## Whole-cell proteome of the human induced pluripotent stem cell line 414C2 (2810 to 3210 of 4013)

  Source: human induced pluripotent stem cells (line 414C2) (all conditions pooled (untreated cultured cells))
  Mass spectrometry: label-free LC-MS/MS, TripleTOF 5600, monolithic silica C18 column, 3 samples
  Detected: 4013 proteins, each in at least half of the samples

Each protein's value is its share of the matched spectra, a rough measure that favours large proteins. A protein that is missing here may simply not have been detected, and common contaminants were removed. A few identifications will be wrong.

  GPKOW (G-patch domain and KOW motifs-containing protein); 49 ppm
  ECT2 (Protein ECT2); 49 ppm
  MYL9 (Myosin regulatory light polypeptide 9); 49 ppm
  KLC4 (Kinesin light chain 4); 49 ppm
  CDK2 (Cyclin-dependent kinase 2); 49 ppm
  RPAP1 (RNA polymerase II-associated protein 1); 49 ppm
  TRAPPC8 (Trafficking protein particle complex subunit 8); 49 ppm
  NDUFAF7 (Protein arginine methyltransferase NDUFAF7, mitochondrial); 49 ppm
  UNC119B (Protein unc-119 homolog B); 49 ppm
  DNAJC3 (DnaJ homolog subfamily C member 3); 49 ppm
  XIAP (E3 ubiquitin-protein ligase XIAP); 49 ppm
  GNPAT (Dihydroxyacetone phosphate acyltransferase); 49 ppm
  MRPS2 (Small ribosomal subunit protein uS2m); 49 ppm
  PC (Pyruvate carboxylase, mitochondrial); 49 ppm
  PTPN13 (Tyrosine-protein phosphatase non-receptor type 13); 49 ppm
  EIF2D (Eukaryotic translation initiation factor 2D); 49 ppm
  PLOD3 (Multifunctional procollagen lysine hydroxylase and glycosyltransferase LH3); 49 ppm
  UBXN4 (UBX domain-containing protein 4); 49 ppm
  ANLN (Anillin); 49 ppm
  CLTB (Clathrin light chain B); 49 ppm
  ARGLU1 (Arginine and glutamate-rich protein 1); 49 ppm
  SMAD1 (Mothers against decapentaplegic homolog 1); 49 ppm
  ALG1 (Chitobiosyldiphosphodolichol beta-mannosyltransferase); 49 ppm
  CLIP2 (CAP-Gly domain-containing linker protein 2); 49 ppm
  NT5C2 (Cytosolic purine 5'-nucleotidase); 49 ppm
  NCAPD3 (Condensin-2 complex subunit D3); 49 ppm
  NSUN5 (28S rRNA (cytosine-C(5))-methyltransferase); 49 ppm
  EYA3 (Protein phosphatase EYA3); 49 ppm
  HDAC3 (Histone deacetylase 3); 49 ppm
  HERC4 (Probable E3 ubiquitin-protein ligase HERC4); 48 ppm
  LARP4 (La-related protein 4); 48 ppm
  MRPL43 (Large ribosomal subunit protein mL43); 48 ppm
  MTCH1 (Mitochondrial carrier homolog 1); 48 ppm
  TMX2 (Thioredoxin-related transmembrane protein 2); 48 ppm
  LRRC41 (Leucine-rich repeat-containing protein 41); 47 ppm
  SAMD4B (Protein Smaug homolog 2); 47 ppm
  PARD3 (Partitioning defective 3 homolog); 47 ppm
  TOR1AIP1 (Torsin-1A-interacting protein 1); 47 ppm
  SNCG (Gamma-synuclein); 47 ppm
  VAMP3 (Vesicle-associated membrane protein 3); 47 ppm
  NBN (Nibrin); 47 ppm
  RNASEH2A (Ribonuclease H2 subunit A); 47 ppm
  SPCS3 (Signal peptidase complex subunit 3); 47 ppm
  ATRX (Transcriptional regulator ATRX); 47 ppm
  CCNA2 (Cyclin-A2); 47 ppm
  GIPC1 (PDZ domain-containing protein GIPC1); 47 ppm
  NHP2 (H/ACA ribonucleoprotein complex subunit 2); 47 ppm
  CSK (Tyrosine-protein kinase CSK); 47 ppm
  FXR2 (RNA-binding protein FXR2); 47 ppm
  ARL6IP4 (ADP-ribosylation factor-like protein 6-interacting protein 4); 47 ppm
  ARL6IP1 (ADP-ribosylation factor-like protein 6-interacting protein 1); 47 ppm
  PANK4 (4'-phosphopantetheine phosphatase); 47 ppm
  POFUT1 (GDP-fucose protein O-fucosyltransferase 1); 47 ppm
  PNPLA4 (Patatin-like phospholipase domain-containing protein 4); 47 ppm
  NAA35 (N-alpha-acetyltransferase 35, NatC auxiliary subunit); 47 ppm
  NCBP2 (Nuclear cap-binding protein subunit 2); 47 ppm
  SCAF11 (Protein SCAF11); 47 ppm
  NCKIPSD (NCK-interacting protein with SH3 domain); 47 ppm
  ATP1A2 (Sodium/potassium-transporting ATPase subunit alpha-2); 47 ppm
  VPS28 (Vacuolar protein sorting-associated protein 28 homolog); 47 ppm
  REPS1 (RalBP1-associated Eps domain-containing protein 1); 47 ppm
  ATP6V1D (V-type proton ATPase subunit D); 47 ppm
  EPS15 (Epidermal growth factor receptor substrate 15); 46 ppm
  INF2 (Inverted formin-2); 46 ppm
  CETN3 (Centrin-3); 46 ppm
  TMEM165 (Putative divalent cation/proton antiporter TMEM165); 46 ppm
  ROCK1 (Rho-associated protein kinase 1); 45 ppm
  MEX3A (RNA-binding protein MEX3A); 45 ppm
  VPS25 (Vacuolar protein-sorting-associated protein 25); 45 ppm
  PATZ1 (POZ-, AT hook-, and zinc finger-containing protein 1); 45 ppm
  ZNF512 (Zinc finger protein 512); 45 ppm
  VPS53 (Vacuolar protein sorting-associated protein 53 homolog); 45 ppm
  SELENOI (Ethanolaminephosphotransferase 1); 45 ppm
  DPM3 (Dolichol-phosphate mannosyltransferase subunit 3); 45 ppm
  ZPR1 (Zinc finger protein ZPR1); 45 ppm
  NEMF (Ribosome quality control complex subunit NEMF); 45 ppm
  NPC1 (NPC intracellular cholesterol transporter 1); 45 ppm
  FSD1 (Fibronectin type III and SPRY domain-containing protein 1); 45 ppm
  ILKAP (Integrin-linked kinase-associated serine/threonine phosphatase 2C); 45 ppm
  GTPBP10 (GTP-binding protein 10); 45 ppm
  EIF2B2 (Translation initiation factor eIF2B subunit beta); 45 ppm
  SLC35A4 (SLC35A4 upstream open reading frame protein); 45 ppm
  LPCAT3 (Lysophospholipid acyltransferase 5); 45 ppm
  MVD (Diphosphomevalonate decarboxylase); 45 ppm
  XPC (DNA repair protein complementing XP-C cells); 45 ppm
  CLPTM1 (Putative lipid scramblase CLPTM1); 45 ppm
  DAXX (Death domain-associated protein 6); 45 ppm
  TBPL1 (TATA box-binding protein-like 1); 45 ppm
  SNRNP27 (U4/U6.U5 small nuclear ribonucleoprotein 27 kDa protein); 45 ppm
  AP1M1 (AP-1 complex subunit mu-1); 45 ppm
  LEMD3 (Inner nuclear membrane protein Man1); 45 ppm
  TAX1BP3 (Tax1-binding protein 3); 45 ppm
  ASAH1 (Acid ceramidase); 45 ppm
  PPP4R2 (Serine/threonine-protein phosphatase 4 regulatory subunit 2); 45 ppm
  HAUS1 (HAUS augmin-like complex subunit 1); 45 ppm
  TXNDC9 (Thioredoxin domain-containing protein 9); 45 ppm
  RBMS1 (RNA-binding motif, single-stranded-interacting protein 1); 45 ppm
  RBMX2 (RNA-binding motif protein, X-linked 2); 45 ppm
  AKAP8 (A-kinase anchor protein 8); 45 ppm
  UPF2 (Regulator of nonsense transcripts 2); 45 ppm
  TOR1AIP2 (Torsin-1A-interacting protein 2); 45 ppm
  RAB23 (Ras-related protein Rab-23); 45 ppm
  CNOT11 (CCR4-NOT transcription complex subunit 11); 45 ppm
  ELOVL5 (Very long chain fatty acid elongase 5); 45 ppm
  USP13 (Ubiquitin carboxyl-terminal hydrolase 13); 45 ppm
  NPEPL1 (Probable aminopeptidase NPEPL1); 45 ppm
  GMPR2 (GMP reductase 2); 45 ppm
  AIP (AH receptor-interacting protein); 45 ppm
  FBXO7 (F-box only protein 7); 45 ppm
  HEBP2 (Heme-binding protein 2); 45 ppm
  CDK18 (Cyclin-dependent kinase 18); 45 ppm
  FRG1 (Protein FRG1); 45 ppm
  KDSR (3-ketodihydrosphingosine reductase); 45 ppm
  OSBPL9 (Oxysterol-binding protein-related protein 9); 45 ppm
  PPP6R1 (Serine/threonine-protein phosphatase 6 regulatory subunit 1); 45 ppm
  MAP2K1 (Dual specificity mitogen-activated protein kinase kinase 1); 45 ppm
  DNASE2 (Deoxyribonuclease-2-alpha); 45 ppm
  PMS1 (PMS1 protein homolog 1); 45 ppm
  PHC1 (Polyhomeotic-like protein 1); 45 ppm
  CDS2 (Phosphatidate cytidylyltransferase 2); 45 ppm
  SPC25 (Kinetochore protein Spc25); 44 ppm
  ARHGAP35 (Rho GTPase-activating protein 35); 44 ppm
  MDK (Midkine); 44 ppm
  STX16 (Syntaxin-16); 44 ppm
  PGM2L1 (Glucose 1,6-bisphosphate synthase); 44 ppm
  AP2S1 (AP-2 complex subunit sigma); 44 ppm
  WBP2 (WW domain-binding protein 2); 44 ppm
  ARID1B (AT-rich interactive domain-containing protein 1B); 44 ppm
  GPATCH4 (G patch domain-containing protein 4); 44 ppm
  NEDD4L (E3 ubiquitin-protein ligase NEDD4-like); 44 ppm
  RAB35 (Ras-related protein Rab-35); 44 ppm
  USP28 (Ubiquitin carboxyl-terminal hydrolase 28); 44 ppm
  SEC24D (Protein transport protein Sec24D); 44 ppm
  LZTFL1 (Leucine zipper transcription factor-like protein 1); 44 ppm
  GINS4 (DNA replication complex GINS protein SLD5); 44 ppm
  RBP1 (Retinol-binding protein 1); 44 ppm
  PI4KA (Phosphatidylinositol 4-kinase alpha); 44 ppm
  NELFA (Negative elongation factor A); 44 ppm
  LRRFIP1 (Leucine-rich repeat flightless-interacting protein 1); 44 ppm
  ADO (2-aminoethanethiol dioxygenase); 44 ppm
  FOXRED1 (FAD-dependent oxidoreductase domain-containing protein 1); 44 ppm
  ITM2C (Integral membrane protein 2C); 44 ppm
  TCEAL4 (Transcription elongation factor A protein-like 4); 44 ppm
  NHLRC2 (NHL repeat-containing protein 2); 44 ppm
  POLR2J3 (DNA-directed RNA polymerase II subunit RPB11-b2); 44 ppm
  ZNF738 (Zinc finger protein 738); 44 ppm
  GSTK1 (Glutathione S-transferase kappa 1); 44 ppm
  NFYC (Nuclear transcription factor Y subunit gamma); 44 ppm
  AP3S1 (AP-3 complex subunit sigma-1); 44 ppm
  SCYL1 (N-terminal kinase-like protein); 44 ppm
  CFAP298 (Cilia- and flagella-associated protein 298); 44 ppm
  SOX2 (Transcription factor SOX-2); 44 ppm
  MTARC1 (Mitochondrial amidoxime-reducing component 1); 44 ppm
  C3orf38 (Uncharacterized protein C3orf38); 44 ppm
  SBNO1 (Protein strawberry notch homolog 1); 44 ppm
  SLC39A7 (Zinc transporter SLC39A7); 44 ppm
  MRPS30 (Large ribosomal subunit protein mL65); 44 ppm
  MRPL10 (Large ribosomal subunit protein uL10m); 44 ppm
  ARHGAP17 (Rho GTPase-activating protein 17); 44 ppm
  CPS1 (Carbamoyl-phosphate synthase [ammonia], mitochondrial); 44 ppm
  MRPL3 (Large ribosomal subunit protein uL3m); 43 ppm
  NEPRO (Nucleolus and neural progenitor protein); 43 ppm
  TWF1 (Twinfilin-1); 43 ppm
  SEC62 (Translocation protein SEC62); 43 ppm
  ANKFY1 (Rabankyrin-5); 43 ppm
  SHC1 (SHC-transforming protein 1); 43 ppm
  VTI1B (Vesicle transport through interaction with t-SNAREs homolog 1B); 43 ppm
  MPHOSPH8 (M-phase phosphoprotein 8); 43 ppm
  ARIH1 (E3 ubiquitin-protein ligase ARIH1); 43 ppm
  VIPAS39 (Spermatogenesis-defective protein 39 homolog); 43 ppm
  MPI (Mannose-6-phosphate isomerase); 43 ppm
  FBXO22 (F-box only protein 22); 43 ppm
  ATP6AP2 (Renin receptor); 43 ppm
  LGALSL (Galectin-related protein); 43 ppm
  MICOS13 (MICOS complex subunit MIC13); 43 ppm
  CERS2 (Ceramide synthase 2); 42 ppm
  RAB5B (Ras-related protein Rab-5B); 42 ppm
  DHRS4 (Dehydrogenase/reductase SDR family member 4); 42 ppm
  MRPS5 (Small ribosomal subunit protein uS5m); 42 ppm
  NFS1 (Cysteine desulfurase); 42 ppm
  BROX (BRO1 domain-containing protein BROX); 42 ppm
  PASK (PAS domain-containing serine/threonine-protein kinase); 41 ppm
  COG3 (Conserved oligomeric Golgi complex subunit 3); 41 ppm
  POP1 (Ribonucleases P/MRP protein subunit POP1); 41 ppm
  CORO7 (Coronin-7); 41 ppm
  TRAPPC11 (Trafficking protein particle complex subunit 11); 41 ppm
  GOLGA5 (Golgin subfamily A member 5); 41 ppm
  ALCAM (CD166 antigen); 41 ppm
  FGD4 (FYVE, RhoGEF and PH domain-containing protein 4); 41 ppm
  DCAF8 (DDB1- and CUL4-associated factor 8); 41 ppm
  NDUFA2 (NADH dehydrogenase [ubiquinone] 1 alpha subcomplex subunit 2); 41 ppm
  RSRC2 (Arginine/serine-rich coiled-coil protein 2); 41 ppm
  ADISSP (Adipose-secreted signaling protein); 41 ppm
  QTRT1 (Queuine tRNA-ribosyltransferase catalytic subunit 1); 41 ppm
  NDRG3 (Protein NDRG3); 41 ppm
  BAZ2A (Bromodomain adjacent to zinc finger domain protein 2A); 41 ppm
  TDRP (Testis development-related protein); 41 ppm
  CISD1 (CDGSH iron-sulfur domain-containing protein 1); 41 ppm
  TLE3 (Transducin-like enhancer protein 3); 41 ppm
  PIGK (GPI-anchor transamidase); 41 ppm
  MRPL2 (Large ribosomal subunit protein uL2m); 41 ppm
  BST2 (Bone marrow stromal antigen 2); 41 ppm
  SNX8 (Sorting nexin-8); 41 ppm
  HAUS6 (HAUS augmin-like complex subunit 6); 41 ppm
  FASTKD2 (FAST kinase domain-containing protein 2, mitochondrial); 41 ppm
  CACNA2D2 (Voltage-dependent calcium channel subunit alpha-2/delta-2); 40 ppm
  GINS3 (DNA replication complex GINS protein PSF3); 40 ppm
  H2AC21 (Histone H2A type 2-B); 40 ppm
  MFF (Mitochondrial fission factor); 40 ppm
  MTMR12 (Myotubularin-related protein 12); 40 ppm
  FHOD1 (FH1/FH2 domain-containing protein 1); 40 ppm
  PLPBP (Pyridoxal phosphate homeostasis protein); 40 ppm
  RNF214 (RING finger protein 214); 40 ppm
  RER1 (Protein RER1); 40 ppm
  NARS2 (Asparaginyl-tRNA synthetase); 40 ppm
  WIZ (Protein Wiz); 40 ppm
  TOE1 (Target of EGR1 protein 1); 40 ppm
  RPL22L1 (Ribosomal protein eL22-like); 40 ppm
  ECE1 (Endothelin-converting enzyme 1); 40 ppm
  NF1 (Neurofibromin); 39 ppm
  TOMM6 (Mitochondrial import receptor subunit TOM6 homolog); 39 ppm
  TEAD4 (Transcriptional enhancer factor TEF-3); 39 ppm
  TUBGCP3 (Gamma-tubulin complex component 3); 39 ppm
  GINS1 (DNA replication complex GINS protein PSF1); 39 ppm
  TBC1D9B (TBC1 domain family member 9B); 39 ppm
  PARG (Poly(ADP-ribose) glycohydrolase); 39 ppm
  BAG2 (BAG family molecular chaperone regulator 2); 39 ppm
  SERPINF1 (Pigment epithelium-derived factor); 39 ppm
  PPM1A (Protein phosphatase 1A); 39 ppm
  TTN (Titin); 39 ppm
  HMGCL (Hydroxymethylglutaryl-CoA lyase, mitochondrial); 39 ppm
  POLR3E (DNA-directed RNA polymerase III subunit RPC5); 39 ppm
  RRAGA (Ras-related GTP-binding protein A); 39 ppm
  MRPS17 (Small ribosomal subunit protein uS17m); 39 ppm
  PEX14 (Peroxisomal membrane protein PEX14); 39 ppm
  KEAP1 (Kelch-like ECH-associated protein 1); 39 ppm
  MEPCE (7SK snRNA methylphosphate capping enzyme); 39 ppm
  TIMM8A (Mitochondrial import inner membrane translocase subunit Tim8 A); 39 ppm
  EFHD2 (EF-hand domain-containing protein D2); 39 ppm
  CSNK1E (Casein kinase I isoform epsilon); 39 ppm
  NDUFB11 (NADH dehydrogenase [ubiquinone] 1 beta subcomplex subunit 11, mitochondrial); 39 ppm
  GSKIP (GSK3B-interacting protein); 39 ppm
  TARBP2 (RISC-loading complex subunit TARBP2); 39 ppm
  FAM114A2 (Protein FAM114A2); 39 ppm
  RBBP6 (E3 ubiquitin-protein ligase RBBP6); 39 ppm
  SH3BGRL2 (SH3 domain-binding glutamic acid-rich-like protein 2); 39 ppm
  HS1BP3 (HCLS1-binding protein 3); 39 ppm
  PIP4P1 (Type 1 phosphatidylinositol 4,5-bisphosphate 4-phosphatase); 39 ppm
  GSTM2 (Glutathione S-transferase Mu 2); 39 ppm
  PIH1D1 (PIH1 domain-containing protein 1); 39 ppm
  ACAP2 (Arf-GAP with coiled-coil, ANK repeat and PH domain-containing protein 2); 39 ppm
  LRRC42 (Leucine-rich repeat-containing protein 42); 39 ppm
  RNASEH2C (Ribonuclease H2 subunit C); 39 ppm
  GFM2 (Ribosome-releasing factor 2, mitochondrial); 39 ppm
  DNAAF10 (Dynein axonemal assembly factor 10); 39 ppm
  COMMD1 (COMM domain-containing protein 1); 39 ppm
  FAM83D (Protein FAM83D); 39 ppm
  MAVS (Mitochondrial antiviral-signaling protein); 39 ppm
  SUMF2 (Inactive C-alpha-formylglycine-generating enzyme 2); 39 ppm
  PRPF39 (Pre-mRNA-processing factor 39); 39 ppm
  TUBB4A (Tubulin beta-4A chain); 39 ppm
  STX6 (Syntaxin-6); 39 ppm
  NDUFA7 (NADH dehydrogenase [ubiquinone] 1 alpha subcomplex subunit 7); 39 ppm
  CRLF3 (Cytokine receptor-like factor 3); 39 ppm
  BUD23 (18S rRNA (guanine-N(7))-methyltransferase); 39 ppm
  WDR74 (WD repeat-containing protein 74); 39 ppm
  POLR2L (DNA-directed RNA polymerases I, II, and III subunit RPABC5); 39 ppm
  TRAPPC1 (Trafficking protein particle complex subunit 1); 39 ppm
  RPP14 (Ribonuclease P protein subunit p14); 39 ppm
  SEC61G (Protein transport protein Sec61 subunit gamma); 39 ppm
  UACA (Uveal autoantigen with coiled-coil domains and ankyrin repeats); 39 ppm
  NOC3L (Nucleolar complex protein 3 homolog); 39 ppm
  PSMG3 (Proteasome assembly chaperone 3); 39 ppm
  ARL14EP (ARL14 effector protein); 39 ppm
  XRCC4 (DNA repair protein XRCC4); 39 ppm
  GTF2H4 (General transcription factor IIH subunit 4); 39 ppm
  ATL3 (Atlastin-3); 39 ppm
  GPR89A (Golgi pH regulator A); 39 ppm
  SAR1B (Small COPII coat GTPase SAR1B); 39 ppm
  NUMB (Protein numb homolog); 39 ppm
  SMYD5 (Protein-lysine N-trimethyltransferase SMYD5); 39 ppm
  AGPAT1 (1-acyl-sn-glycerol-3-phosphate acyltransferase alpha); 39 ppm
  GNG5 (Guanine nucleotide-binding protein G(I)/G(S)/G(O) subunit gamma-5); 39 ppm
  CTTNBP2NL (CTTNBP2 N-terminal-like protein); 39 ppm
  SDR39U1 (Epimerase family protein SDR39U1); 39 ppm
  C2orf49 (Ashwin); 39 ppm
  GSTZ1 (Maleylacetoacetate isomerase); 39 ppm
  USP4 (Ubiquitin carboxyl-terminal hydrolase 4); 38 ppm
  HMGN5 (High mobility group nucleosome-binding domain-containing protein 5); 38 ppm
  METTL1 (tRNA (guanine-N(7)-)-methyltransferase); 38 ppm
  CTDSPL2 (CTD small phosphatase-like protein 2); 38 ppm
  GRK2 (Beta-adrenergic receptor kinase 1); 38 ppm
  KIN (DNA/RNA-binding protein KIN17); 38 ppm
  COQ5 (2-methoxy-6-polyprenyl-1,4-benzoquinol methylase, mitochondrial); 38 ppm
  ABCF2 (ATP-binding cassette sub-family F member 2); 38 ppm
  UBFD1 (Ubiquitin domain-containing protein UBFD1); 38 ppm
  ARMC6 (Armadillo repeat-containing protein 6); 38 ppm
  SP1 (Transcription factor Sp1); 38 ppm
  DCAF11 (DDB1- and CUL4-associated factor 11); 38 ppm
  POLE3 (DNA polymerase epsilon subunit 3); 38 ppm
  TAMM41 (Phosphatidate cytidylyltransferase, mitochondrial); 38 ppm
  RWDD1 (RWD domain-containing protein 1); 38 ppm
  LRCH4 (Leucine-rich repeat and calponin homology domain-containing protein 4); 38 ppm
  FADD (FAS-associated death domain protein); 38 ppm
  CTSL (Procathepsin L); 38 ppm
  GPN1 (GPN-loop GTPase 1); 38 ppm
  PRMT3 (Protein arginine N-methyltransferase 3); 38 ppm
  SUGP1 (SURP and G-patch domain-containing protein 1); 38 ppm
  BLOC1S6 (Biogenesis of lysosome-related organelles complex 1 subunit 6); 38 ppm
  COQ8A (Atypical kinase COQ8A, mitochondrial); 38 ppm
  PTPRS (Receptor-type tyrosine-protein phosphatase S); 38 ppm
  CD2BP2 (CD2 antigen cytoplasmic tail-binding protein 2); 38 ppm
  LMAN2L (VIP36-like protein); 38 ppm
  POGLUT1 (Protein O-glucosyltransferase 1); 38 ppm
  EXOC6B (Exocyst complex component 6B); 38 ppm
  MRPL49 (Large ribosomal subunit protein mL49); 38 ppm
  SCOC (Short coiled-coil protein); 38 ppm
  UHRF2 (E3 ubiquitin-protein ligase UHRF2); 37 ppm
  PPP4R1 (Serine/threonine-protein phosphatase 4 regulatory subunit 1); 37 ppm
  CYP20A1 (Cytochrome P450 20A1); 37 ppm
  PRCC (Proline-rich protein PRCC); 37 ppm
  UBL7 (Ubiquitin-like protein 7); 37 ppm
  CYP26A1 (Cytochrome P450 26A1); 37 ppm
  MRPL53 (Large ribosomal subunit protein mL53); 37 ppm
  SLC4A1AP (Kanadaptin); 37 ppm
  ARHGEF16 (Rho guanine nucleotide exchange factor 16); 37 ppm
  BCAT2 (Branched-chain-amino-acid aminotransferase, mitochondrial); 37 ppm
  NAPRT (Nicotinate phosphoribosyltransferase); 37 ppm
  SPAG5 (Sperm-associated antigen 5); 37 ppm
  OTX2 (Homeobox protein OTX2); 36 ppm
  JMJD1C (Probable JmjC domain-containing histone demethylation protein 2C); 36 ppm
  BSDC1 (BSD domain-containing protein 1); 36 ppm
  INTS14 (Integrator complex subunit 14); 36 ppm
  DDX41 (Probable ATP-dependent RNA helicase DDX41); 36 ppm
  TPRKB (EKC/KEOPS complex subunit TPRKB); 36 ppm
  TOMM7 (Mitochondrial import receptor subunit TOM7 homolog); 36 ppm
  PBX1 (Pre-B-cell leukemia transcription factor 1); 36 ppm
  NAA20 (N-alpha-acetyltransferase 20); 36 ppm
  NDUFAF3 (NADH dehydrogenase [ubiquinone] 1 alpha subcomplex assembly factor 3); 36 ppm
  FTH1 (Ferritin heavy chain); 36 ppm
  TIMM10 (Mitochondrial import inner membrane translocase subunit Tim10); 36 ppm
  DUSP23 (Dual specificity protein phosphatase 23); 36 ppm
  EIF2B3 (Translation initiation factor eIF2B subunit gamma); 36 ppm
  COL4A2 (Collagen alpha-2(IV) chain); 36 ppm
  RBBP5 (Retinoblastoma-binding protein 5); 36 ppm
  MRPL39 (Large ribosomal subunit protein mL39); 36 ppm
  STAM (Signal transducing adapter molecule 1); 36 ppm
  LYN (Tyrosine-protein kinase Lyn); 36 ppm
  MRPL24 (Large ribosomal subunit protein uL24m); 36 ppm
  RAB1B (Ras-related protein Rab-1B); 36 ppm
  STX18 (Syntaxin-18); 36 ppm
  UBE4A (Ubiquitin conjugation factor E4 A); 35 ppm
  TCF25 (Ribosome quality control complex subunit TCF25); 35 ppm
  MFSD10 (Major facilitator superfamily domain-containing protein 10); 35 ppm
  WDR26 (WD repeat-containing protein 26); 35 ppm
  SYPL1 (Synaptophysin-like protein 1); 35 ppm
  GET4 (Golgi to ER traffic protein 4 homolog); 35 ppm
  KHDRBS3 (KH domain-containing, RNA-binding, signal transduction-associated protein 3); 35 ppm
  IFITM1 (Interferon-induced transmembrane protein 1); 35 ppm
  CHP1 (Calcineurin B homologous protein 1); 35 ppm
  SPTBN2 (Spectrin beta chain, non-erythrocytic 2); 35 ppm
  RIC8A (Chaperone Ric-8A); 34 ppm
  MRPL48 (Large ribosomal subunit protein mL48); 34 ppm
  MED4 (Mediator of RNA polymerase II transcription subunit 4); 34 ppm
  WAC (WW domain-containing adapter protein with coiled-coil); 34 ppm
  INTS11 (Integrator complex subunit 11); 34 ppm
  LAD1 (Ladinin-1); 34 ppm
  MIS12 (Protein MIS12 homolog); 34 ppm
  SLX9 (Ribosome biogenesis protein SLX9 homolog); 34 ppm
  ZIC2 (Zinc finger protein ZIC 2); 34 ppm
  INTS7 (Integrator complex subunit 7); 34 ppm
  FAM120A (Constitutive coactivator of PPAR-gamma-like protein 1); 34 ppm
  NUSAP1 (Nucleolar and spindle-associated protein 1); 34 ppm
  IFT25 (Intraflagellar transport protein 25 homolog); 34 ppm
  CTDP1 (RNA polymerase II subunit A C-terminal domain phosphatase); 34 ppm
  FIBP (Acidic fibroblast growth factor intracellular-binding protein); 34 ppm
  DIS3L2 (DIS3-like exonuclease 2); 34 ppm
  SPOUT1 (28S rRNA (uridine-N(3))-methyltransferase); 34 ppm
  NAGK (N-acetyl-D-glucosamine kinase); 34 ppm
  COA4 (Cytochrome c oxidase assembly factor 4 homolog, mitochondrial); 34 ppm
  MPG (DNA-3-methyladenine glycosylase); 34 ppm
  SKA1 (SKA complex subunit 1); 34 ppm
  LEMD2 (LEM domain-containing protein 2); 34 ppm
  SYNJ2BP (Synaptojanin-2-binding protein); 34 ppm
  TMBIM6 (Bax inhibitor 1); 34 ppm
  GNG10 (Guanine nucleotide-binding protein G(I)/G(S)/G(O) subunit gamma-10); 34 ppm
  GID8 (Glucose-induced degradation protein 8 homolog); 34 ppm
  DCTN3 (Dynactin subunit 3); 34 ppm
  HSF1 (Heat shock factor protein 1); 34 ppm
  BAG4 (BAG family molecular chaperone regulator 4); 34 ppm
  RAMAC (RNA guanine-N7 methyltransferase activating subunit); 34 ppm
  UGT8 (2-hydroxyacylsphingosine 1-beta-galactosyltransferase); 34 ppm
  TMX4 (Thioredoxin-related transmembrane protein 4); 34 ppm
  NDUFC2 (NADH dehydrogenase [ubiquinone] 1 subunit C2); 34 ppm
  CCDC43 (Coiled-coil domain-containing protein 43); 34 ppm
  ITGB5 (Integrin beta-5); 34 ppm
  WDR70 (WD repeat-containing protein 70); 34 ppm
  FMNL3 (Formin-like protein 3); 34 ppm
  NDUFB3 (NADH dehydrogenase [ubiquinone] 1 beta subcomplex subunit 3); 34 ppm
  GOLGA3 (Golgin subfamily A member 3); 34 ppm
  COG1 (Conserved oligomeric Golgi complex subunit 1); 34 ppm